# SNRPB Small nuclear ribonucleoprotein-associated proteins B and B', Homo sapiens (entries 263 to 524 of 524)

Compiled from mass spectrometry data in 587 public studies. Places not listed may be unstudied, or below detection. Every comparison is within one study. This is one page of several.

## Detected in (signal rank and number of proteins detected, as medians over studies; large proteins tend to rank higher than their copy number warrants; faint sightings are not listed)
iPSC-derived dopaminergic neurons [no. 1500 of 8800 (1 study)]
kidney tubular epithelial cells [no. 1500 of 9200 (1 study)]
SH-SY5Y cells [no. 1400 of 7100 (7 studies, 62 to 3000)]
urothelial tumoroids [no. 1000 of 3800 (1 study)]
LUHMES cells [no. 1100 of 4700 (2 studies, 470 to 1800)]
BT-549 cells [no. 1200 of 5900 (4 studies, 460 to 3000)]
T47D cells [no. 1100 of 4800 (5 studies, 540 to 2100)]
sonicate fluid [no. 860 of 2700 (1 study)]
Huh7 cells (Homo sapiens with MERS coronavirus) [no. 1400 of 6900 (1 study)]
medulla-derived Silk-Ovarioids [no. 400 of 580 (1 study)]
skin [no. 980 of 3600 (4 studies, 260 to 1600)]
bone marrow mesenchymal stem cells [no. 1000 of 4000 (1 study)]
pancreatic cancer cell lines [no. 980 of 3500 (1 study)]
placenta barrier model [no. 1400 of 7000 (1 study)]
HFFF-TERT fibroblasts [no. 1400 of 6900 (2 studies, 1300 to 1400)]
HFFF-TERT fibroblasts (Homo sapiens with Vaccinia virus) [no. 1400 of 6900 (2 studies)]
U1 cells (Homo sapiens with Human immunodeficiency virus 1) [no. 1300 of 6400 (1 study)]
fibroblasts (Homo sapiens with human cytomegalovirus) [no. 1400 of 6600 (1 study)]
lymphoblastoid cells [no. 880 of 2700 (1 study)]
KBM-7 cells [no. 1500 of 7500 (1 study)]
urothelial tumor cells [no. 1000 of 3700 (1 study)]
ovarian carcinoma [no. 1100 of 4400 (1 study)]
NB1 cells [no. 1400 of 6700 (1 study)]
OKF6/TERT1 cells [no. 1100 of 4100 (1 study)]
BxPC-3 cells [no. 1000 of 3400 (2 studies)]
pancreatic stroma [no. 1300 of 5300 (1 study)]
C-33 A cells [no. 650 of 1400 (1 study)]
A549-ACE2 cells [no. 1400 of 6300 (1 study)]
iPSC-derived microglia [no. 1400 of 6500 (1 study)]
tumor interstitial fluid [no. 840 of 2200 (1 study)]
MCF7 and T47D cells [no. 1500 of 7400 (1 study)]
hTERT RPE-1 cells [no. 1600 of 7800 (2 studies, 250 to 2900)]
A549 cells (Homo sapiens with Simian adenovirus Y25 with Severe acute respiratory syndrome coronavirus 2) [no. 1400 of 6400 (1 study)]
SNU-387 cells [no. 1400 of 6300 (2 studies, 710 to 2100)]
cerebral cortex [no. 1400 of 6100 (2 studies, 1100 to 1700)]
pericytes [no. 1400 of 6500 (1 study)]
LM2 cells [no. 1500 of 7400 (1 study)]
cholangiocytes [no. 1600 of 7500 (1 study)]
luminal progenitor cells [no. 1400 of 5800 (1 study)]
Ishikawa cells [no. 1500 of 6800 (1 study)]
endometrium [no. 1200 of 4000 (1 study)]
meibomian gland carcinoma cells [no. 1100 of 3800 (1 study)]
A549-ACE2 cells (Homo sapiens with Severe acute respiratory syndrome coronavirus 2) [no. 1500 of 6300 (1 study)]
bile duct [no. 970 of 2800 (2 studies, 610 to 1300)]
cortical organoids [no. 1300 of 4900 (4 studies, 720 to 4000)]
NALM-6 cells [no. 1700 of 8100 (1 study)]
appendix [no. 840 of 2000 (1 study)]
epidermis [no. 600 of 1000 (1 study)]
mesangial cells [no. 1600 of 6800 (1 study)]
ovarian clear cell carcinoma cells [no. 1500 of 6100 (1 study)]
astrocytes (Homo sapiens with Human immunodeficiency virus 1 with Severe acute respiratory syndrome coronavirus 2) [no. 1400 of 5600 (1 study)]
urinary bladder [no. 1300 of 4600 (1 study)]
U2OS cells [no. 1600 of 6600 (6 studies, 690 to 5800)]
cartilage chondrocytes [no. 1100 of 3100 (1 study)]
synovial membrane [no. 1600 of 7000 (1 study)]
astrocytes [no. 1500 of 5600 (1 study)]
CD8+ T cell clones [no. 1100 of 2800 (1 study)]
MDA-MB-231-LM2 cells [no. 1500 of 5600 (1 study)]
brain [no. 1300 of 4300 (4 studies, 430 to 1900)]
liver spheroids [no. 760 of 1500 (1 study)]
786-O cells [no. 810 of 1600 (1 study)]
cancer-associated fibroblasts [no. 1600 of 6400 (1 study)]
exocrine pancreas parenchyma [no. 1000 of 2500 (1 study)]
liver [no. 1400 of 4700 (6 studies, 1000 to 2000)]
Purkinje cells [no. 1200 of 3400 (1 study)]
liver microtissues [no. 740 of 1300 (1 study)]
sensorimotor cortex [no. 1200 of 3200 (1 study)]
middle temporal gyrus [no. 1200 of 3200 (1 study)]
CD4+ CAR-T cells [no. 1500 of 5100 (1 study)]
monocyte-derived macrophages [no. 1600 of 5900 (3 studies, 320 to 1900)]
frontal cortex [no. 1500 of 5300 (2 studies, 820 to 2200)]
Huh7 cells (Homo sapiens with SARS coronavirus) [no. 1700 of 6500 (1 study)]
bladder cancer cell lines [no. 1500 of 4900 (1 study)]
SUM159PT cells [no. 1600 of 5600 (3 studies, 700 to 2500)]
U-87 MG cells [no. 1200 of 3000 (3 studies, 450 to 1700)]
SiHa cells [no. 820 of 1400 (1 study)]
lymphoma cell lines [no. 2100 of 9100 (1 study)]
skeletal muscle fibers [no. 870 of 1500 (2 studies, 730 to 1000)]
astrocytes (Homo sapiens with Severe acute respiratory syndrome coronavirus 2) [no. 1700 of 5600 (1 study)]
fibroblasts (Homo sapiens with Murine respirovirus) [no. 1900 of 7300 (1 study)]
naive pluripotent stem cells [no. 1500 of 4300 (1 study)]
SK-BR-3 cells [no. 1700 of 5600 (1 study)]
olfactory neuroepithelial cells [no. 1300 of 2900 (1 study)]
monocytes [no. 1400 of 3400 (2 studies, 1000 to 1700)]
white matter [no. 2000 of 6900 (1 study)]
THP-1 cells (Homo sapiens with Mycobacterium marinum) [no. 1300 of 3100 (1 study)]
pericytes (Homo sapiens with Human immunodeficiency virus 1 with Severe acute respiratory syndrome coronavirus 2) [no. 2000 of 6500 (1 study)]
right atrium [no. 1800 of 5200 (1 study)]
THP-1 macrophages (Homo sapiens with Vaccinia virus) [no. 2100 of 7200 (1 study)]
medulla oblongata [no. 1300 of 2900 (1 study)]
pericytes (Homo sapiens with Severe acute respiratory syndrome coronavirus 2) [no. 2000 of 6500 (1 study)]
cerebellum [no. 1600 of 3800 (2 studies, 1400 to 1700)]
glomerulus [no. 1100 of 1900 (1 study)]
MEL202 R625G-DEG cells [no. 2300 of 7900 (1 study)]
tonsil [no. 1200 of 2200 (1 study)]
RC-K8 cells [no. 2400 of 7800 (1 study)]
synovial fibroblasts [no. 1300 of 2200 (1 study)]
embryoid bodies [no. 2600 of 9500 (1 study)]
coronary artery smooth muscle cells [no. 1700 of 4000 (1 study)]
WI-38 cells [no. 1400 of 2500 (1 study)]
DAOY cells [no. 2200 of 5900 (2 studies, 440 to 3900)]
uterine fluid [no. 1400 of 2400 (1 study)]
skeletal muscle [no. 1700 of 3400 (2 studies, 1400 to 1900)]
foreskin fibroblasts [no. 2700 of 9000 (1 study)]
A673 cells [no. 2300 of 5900 (2 studies, 1200 to 3300)]
adipocytes [no. 1600 of 3000 (1 study)]
heart [no. 1300 of 2000 (1 study)]
Patu-T cells [no. 1600 of 2800 (1 study)]
pancreatic neuroendocrine neoplasm [no. 2500 of 7000 (1 study)]
bronchoalveolar lavage fluid [no. 1800 of 3300 (2 studies, 1200 to 2300)]
placenta [no. 1600 of 2500 (1 study)]
occipital cortex [no. 1900 of 3800 (1 study)]
2-cell embryo [no. 2400 of 6100 (1 study)]
germinal vesicle oocytes [no. 2400 of 6000 (1 study)]
SW480 and SW620 cells [no. 1900 of 3700 (1 study)]
BE(2)-C cells [no. 2400 of 5400 (2 studies, 250 to 4500)]
nasal mucosa [no. 2100 of 4000 (1 study)]
neural stem cells [no. 3200 of 8400 (2 studies, 740 to 5600)]
iPSC-derived cortical neurons [no. 2600 of 5500 (2 studies, 1600 to 3600)]
Tig120 fibroblasts [no. 2100 of 3500 (1 study)]
hippocampus [no. 2300 of 4100 (1 study)]
Flp-In T-REx 293 cells [no. 3300 of 8300 (1 study)]
MAST109 cells [no. 3500 of 8700 (1 study)]
HFF cells infected with parasites (Toxoplasma gondii with Homo sapiens) [no. 2400 of 4000 (1 study)]
iPSC-derived neural cells [no. 3400 of 8300 (1 study)]
KCNR cells [no. 3500 of 8700 (1 study)]
pleura [no. 2800 of 5500 (1 study)]
parietal cortex [no. 2300 of 3700 (1 study)]
Mast97 cells [no. 3600 of 8700 (1 study)]
tumor [no. 3100 of 6200 (1 study)]
entorhinal cortex [no. 2700 of 4800 (1 study)]
MelJuSo cells [no. 3300 of 6700 (1 study)]
urothelial cells [no. 3500 of 7500 (1 study)]
urothelial cells (Homo sapiens with BK polyomavirus) [no. 3500 of 7500 (1 study)]
temporal lobe [no. 2500 of 3800 (1 study)]
GSC456 glioblastoma stem cells [no. 3500 of 7000 (1 study)]
trophoblast stem cells [no. 3000 of 4400 (1 study)]
renal proximal tubular epithelial cells (Homo sapiens with BK polyomavirus) [no. 4100 of 7500 (1 study)]
renal proximal tubular epithelial cells [no. 4100 of 7500 (1 study)]

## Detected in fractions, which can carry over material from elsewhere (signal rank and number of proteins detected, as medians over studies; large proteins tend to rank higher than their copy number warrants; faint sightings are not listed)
HEK293F cells, nucleus [no. 43 of 5100 (1 study)]
U2OS cells, chromatin [no. 140 of 4400 (2 studies, 65 to 220)]
foreskin fibroblasts, nucleus [no. 150 of 4500 (1 study)]
HAP1 cells, nucleus [no. 130 of 2400 (1 study)]
iPSC-derived cardiac fibroblast matrix, decellularized extracellular matrix [no. 200 of 5700 (1 study)]
HD-MB03 cells, nucleus [no. 140 of 2200 (1 study)]
kidney organoids, cellular fraction [no. 220 of 4100 (1 study)]
KBM-7 cells, chromatin [no. 210 of 3200 (1 study)]
MDA-MB-231 cells, nucleus [no. 260 of 4600 (1 study)]
HEK293 cells, chromatin [no. 260 of 4500 (1 study)]
coronary artery endothelial cells, nucleus [no. 170 of 1200 (1 study)]
kidney organoids, extracellular matrix [no. 290 of 3500 (1 study)]
HCT116 cells, nucleus [no. 250 of 2500 (2 studies, 110 to 400)]
rhabdomyosarcoma cells, membranes [no. 380 of 4500 (1 study)]
HEK293F cells, cytoplasm [no. 440 of 5700 (1 study)]
fetal cortex cerebroids, soluble ECM fraction [no. 330 of 2800 (1 study)]
fibroblasts, nucleus (Homo sapiens with Murine respirovirus) [no. 520 of 6600 (1 study)]
breast cancer cell lines, culture medium [no. 240 of 1500 (1 study)]
fibroblasts, nucleus [no. 540 of 6600 (1 study)]
RPE1 cells, chromatin [no. 460 of 4600 (1 study)]
fetal cortex cerebroids, cellular CHAPS-soluble fraction [no. 400 of 2700 (1 study)]
endothelial cells, extracellular vesicles [no. 300 of 1100 (1 study)]
HCT116 cells, cytoplasm [no. 540 of 3200 (1 study)]
HL-60 cells, nucleus [no. 350 of 1300 (1 study)]
keratinocytes, integrin adhesion complexes [no. 360 of 1500 (1 study)]
pancreatic cancer cell lines, culture medium [no. 620 of 4100 (1 study)]
pancreatic cancer cell lines, nucleus [no. 530 of 2800 (1 study)]
MCF7 cells, extracellular vesicles [no. 540 of 2600 (1 study)]
dental pulp stem cells, culture medium [no. 520 of 2300 (1 study)]
colorectal cancer cell lines, culture medium [no. 700 of 4100 (1 study)]
Jurkat cells, extracellular vesicles [no. 440 of 1600 (1 study)]
HEK293 cells, culture medium [no. 560 of 2500 (1 study)]
HIPEC cells, extracellular vesicles (Homo sapiens with Human betaherpesvirus 5) [no. 540 of 2300 (1 study)]
NCCIT cells, membranes [no. 680 of 3400 (1 study)]
HIPEC cells, extracellular vesicles [no. 580 of 2200 (1 study)]
lung cancer cell lines, culture medium [no. 820 of 4100 (1 study)]
pancreatic cancer cell lines, cell surface [no. 810 of 3600 (1 study)]
HEK293 cells, polysome fractions 9-10 [no. 730 of 2900 (1 study)]
K562 cells, lysosomes [no. 890 of 3700 (1 study)]
K562 cells, lysosomal insoluble fraction [no. 970 of 3600 (1 study)]
glioblastoma cells, mitochondria-associated membranes [no. 1400 of 7500 (1 study)]
foreskin fibroblasts, cytoplasm [no. 1300 of 5900 (1 study)]
A549 cells, late endosomes (Homo sapiens with Influenza A virus) [no. 1400 of 7200 (1 study)]
cancer-associated fibroblasts, culture medium [no. 1100 of 4100 (1 study)]
AMO-1 cells, cell surface [no. 980 of 3400 (1 study)]
A549 cells, early endosomes (Homo sapiens with Influenza A virus) [no. 1500 of 7400 (1 study)]
PC-3 cells, membranes [no. 1300 of 4600 (1 study)]
K562 cells, NP-40-soluble fraction [no. 1400 of 5400 (1 study)]

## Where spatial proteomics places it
nucleus [U2OS cells, SGBS adipocytes, SGBS preadipocytes, THP-1 cells, iNeurons, CFBE41o- cells]

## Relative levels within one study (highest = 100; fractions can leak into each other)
KYSE-270 cells 100, SU.86.86 cells 80, COR-L24 cells 56, TT cells 38
induced pluripotent stem cells 100, iPSC-derived endothelial cells 30, HUVEC 25
pancreatic cancer cell lines culture medium 100, colorectal cancer cell lines culture medium 93, lung cancer cell lines culture medium 84, cancer-associated fibroblasts culture medium 55
fractions of neural stem cells: nucleus 100, whole 34, cytosol 34
fractions of MDA-MB-231 cells: small extracellular vesicles 100, large extracellular vesicles 60, blebbisomes 38, motile vesicles 22

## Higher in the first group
term vs second trimester gestation [extracellular vesicles isolated from human amniotic fluid]: 1.7× (n=6)
Alzheimer's disease vs control [sarkosyl-insoluble protein fraction from postmortem human brain]: 7× (n=10)
iPSC 201B7 vs parental dermal fibroblasts [human induced pluripotent stem cells 201B7 vs human dermal fibroblasts HDF1388 in culture]: quantified only in iPSC (n=3)
activation for 6 h vs unstimulated [human Jurkat T cells]: 2.2× (n=3)
diabetic kidney disease vs non-diseased kidney [formalin-fixed paraffin-embedded kidney explant tissue from humans]: 1.6× (n=5)
hepatocellular carcinoma tumor vs adjacent non-tumor tissue [liver tissue from patients with hepatocellular carcinoma]: 1.6× (n=124)
lymphocyte-rich hepatocellular carcinoma vs adjacent normal tissue [formalin-fixed paraffin-embedded liver tissue from patients with hepatocellular carcinoma]: 1.6× (n=13)
co-culture with neural progenitor cells vs spheroids alone [human MCF-7 breast cancer cells FACS-sorted from 3D spheroids]: 1.7× (n=4)
tamoxifen-resistant (TAMR) vs parental, both serum-starved and unstimulated [human MCF7 breast cancer cells]: 1.9× (n=3)
formalin-fixed paraffin-embedded vs fresh frozen preservation [WHO grade I meningioma tumour tissue from patients]: 4.7× (n=8)
E14 (1 µM, 18 h) vs DMSO [human MM.1S multiple myeloma cells]: 1.5× (n=4)
COX4I1 sgRNA vs control sgRNA [mitochondria isolated from human MOLM-13 Cas9-expressing leukemia cells]: 1.4× (n=3)
acinar cell carcinoma vs normal [formalin-fixed paraffin-embedded pancreas tissue from people]: 1.5× (n=9)
pancreatoblastoma vs normal [formalin-fixed paraffin-embedded pancreas tissue from people]: 2.8× (n=9)
pancreatoblastoma vs acinar cell carcinoma [formalin-fixed paraffin-embedded pancreas tissue from people]: 1.9× (n=10)
cisplatin-induced drug-resistant cells vs parental [single human PC3 prostate cancer cells]: 1.7× (n=72)

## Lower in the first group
riboflavin-deficient vs 1 µM riboflavin medium, 144 h [human A375 melanoma cells]: quantified only in riboflavin 144 h (n=5)
bleomycin (60 ug/mL, 72 h) vs DMSO control [human A549 lung adenocarcinoma cells]: 1.8× (n=5)
metabolite adjuvants vs without adjuvants [human BE(2)-C neuroblastoma cells]: 2.3× (n=3)
doxycycline-induced EWSR1-ERG knockdown vs untreated [human CHLA-25 Ewing sarcoma cells with doxycycline-inducible EWSR1-ERG shRNA]: 1.6× (n=3)
covalent PIN1 inhibitor CL71 vs DMSO [cultured human cells]: 1.4× (n=2)
doxycycline-induced EWSR1-ERG knockdown vs untreated [human EW-3 Ewing sarcoma cells with doxycycline-inducible EWSR1-ERG shRNA]: 1.6× (n=3)
day 12 of HC3X differentiation vs day 0 undifferentiated [human induced pluripotent stem cells undergoing hepatogenic differentiation]: 2.3× (n=4)
venetoclax-azacitidine resistant subline vs parental [human HL-60 acute myeloid leukemia cells]: quantified only in parental (n=4)
25 µM mitragynine (24 h) vs DMSO vehicle [human HT-29 colorectal adenocarcinoma cells]: 3.3× (n=5)
50 µM mitragynine (24 h) vs DMSO vehicle [human HT-29 colorectal adenocarcinoma cells]: 2.8× (n=5)
replicative senescent vs proliferative, both ATP-supplemented [NP-40-soluble fraction of human IMR90 lung fibroblasts]: 1.9× (n=4)
day 7 of neuronal induction vs undifferentiated iPSCs [human iPSC-derived cells carrying doxycycline-inducible NGN2, cultured feeder-free]: 1.8× (n=3)
day 14 of neuronal induction vs undifferentiated iPSCs [human iPSC-derived cells carrying doxycycline-inducible NGN2, cultured feeder-free]: 2× (n=3)
iPSC-derived endothelial cells (day 21) vs undifferentiated iPSCs [human iPSC-derived endothelial cells vs human induced pluripotent stem cells]: 2.5× (n=3)
day 17 of differentiation vs day 0 [human induced pluripotent stem cells differentiated into keratinocytes in culture]: 1.7× (n=5)
day 21 of neuronal differentiation vs undifferentiated iPSCs [human KOLF2.1J iPSCs differentiated into neurons in culture]: 1.7× (n=5)
MYLIP knockdown vs non-targeting control [lysosomes isolated by Lyso-IP from human K562 CRISPRi cells (total lysosomal extract)]: 1.5× (n=3)
ATP6V1E1 knockdown vs non-targeting control [lysosomes isolated by Lyso-IP from human K562 CRISPRi cells (total lysosomal extract)]: 1.9× (n=3)
TGF-β1 (96 h) vs untreated [culture medium of human kidney PDGFRβ+ mesenchymal cells]: 2.2× (n=3)
classical Hodgkin lymphoma cells vs small lymphocytic lymphoma cells [laser-microdissected cells from FFPE lymph node tissue of a patient with composite lymphoma]: 2.1× (n=4, technical repeats)
long-term estrogen-deprived (LTED) vs parental, both serum-starved and unstimulated [human MCF7 breast cancer cells]: 2.7× (n=3)
long-term estrogen-deprived (LTED) cells in their own estrogen-free medium vs parental cells in normal medium [human MCF7 breast cancer cells]: 3.4× (n=3)
palbociclib (7 days) vs DMSO, in serum-containing medium [human MDA-MB-231 breast cancer cells]: 1.8× (n=2)
palbociclib (7 days) vs DMSO, serum-free medium for the last 24 h [human MDA-MB-231 breast cancer cells]: 1.5× (n=3)
radioresistant vs parental (radiosensitive) [human MDA-MB-231 triple-negative breast cancer cells]: 1.6× (n=3)
wheldone (1 µM, 24 h) vs DMSO [human OV231 ovarian cancer cells]: 1.5× (n=3)
5 uM brequinar (7 days) vs DMSO [human PaTu-8902 pancreatic cancer cells]: 1.5× (n=3)
day 8 vs day 0 of neuronal induction, 2D culture [human ReNcell neural stem cells differentiated into neurons]: 1.4× (n=2)
day 18 vs day 0 of neuronal induction, 2D culture [human ReNcell neural stem cells differentiated into neurons]: 1.6× (n=2)
differentiation for 10 days vs undifferentiated, wild type [human SH-SY5Y neuroblastoma cells]: quantified only in WT undifferentiated (n=3)
reconditioning with whole blood vs decellularized [tissue-engineered human veins]: 1.9× (n=15)
etoposide-resistant WERI-ETOR vs parental WERI-RB1 [human WERI-RB1 retinoblastoma cells]: 2× (n=5)

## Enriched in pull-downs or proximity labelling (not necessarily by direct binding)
DHX15 pull-down vs control IgG [immunoprecipitates from cultured human cells carrying a control Renilla sgRNA]: 12× (n=3)
LNA phosphorothioate SSO pull-down vs beads alone [streptavidin bead pull-downs from lysates of differentiated human KM571 muscle cells]: 17× (n=3)
tcDNA phosphorothioate SSO pull-down vs beads alone [streptavidin bead pull-downs from lysates of differentiated human KM571 muscle cells]: 11× (n=3)
tcDNA TSB-T3 pull-down vs beads alone [streptavidin bead pull-downs from lysates of differentiated human KM571 muscle cells]: 5.3× (n=3)
split TurboID tau repeat domain proximity labeling vs mock transfection [streptavidin pull-downs of biotinylated proteins from human HEK293T cells]: 3.2× (n=6)
SOX11 antibody pull-down vs IgG control [anti-SOX11 or IgG co-immunoprecipitations from formaldehyde-crosslinked human JeKo-1 mantle cell lymphoma cells]: 3× (n=3)
SRSF7-GFP pull-down vs GFP alone, both with DMSO-free untreated cells [anti-GFP pull-downs from human MDA-MB-231 cells expressing SRSF7-GFP vs anti-GFP pull-downs from human MDA-MB-231 cells expressing GFP]: 3× (n=4)

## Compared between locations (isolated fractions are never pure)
blood outgrowth endothelial cells vs umbilical vein endothelial cells, both untreated [Homo sapiens]: 1.6× lower (n=3)
nucleus vs cytosol, resting cells [Homo sapiens CD4+ T cells]: 3.3× higher (n=3)
isolated cerebral vessels vs bulk cortical tissue [cortical brain tissue of healthy adult humans]: 3.4× higher (n=4)
foreskin fibroblasts vs H9 embryonic stem cells [Homo sapiens]: 1.5× lower (n=3)
foreskin fibroblasts vs HS980 embryonic stem cells [Homo sapiens]: 1.5× lower (n=3)
nuclear vs cytoplasmic fraction, mock-infected [Homo sapiens foreskin fibroblasts]: 12× higher (n=3)
nuclear fraction vs cytoplasmic fraction [Homo sapiens HEK293F cells]: 13× higher (n=4)
HUVECs vs iPSCs [Homo sapiens]: 3.2× lower (n=3)
neurites vs somata, wild-type ZNF804A [Homo sapiens iPSC-derived cortical neurons]: 2.2× lower (n=5)
CD44-negative GLAST-negative oligodendrocyte-like cells vs CD44-positive GLAST-positive astrocyte-like cells [sorted cells of the IDH1-mutant astrocytoma-derived line LGG275 after growth factor withdrawal]: 1.5× higher (n=3)
MoVes vs small EVs [extracellular vesicles from human MDA-MB-231 breast cancer cells]: 4.3× lower (n=3)
nucleus vs whole cell input [human neural stem cells]: 2.8× higher (n=4)
nucleus vs cytosol [human neural stem cells]: 2.7× higher (n=4)

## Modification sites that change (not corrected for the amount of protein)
K57 acetylation (P14678): HDAC3 knockout with catalytically inactive HDAC3 vs wild type [human HAP1 cells]: 1.5× higher (n=3)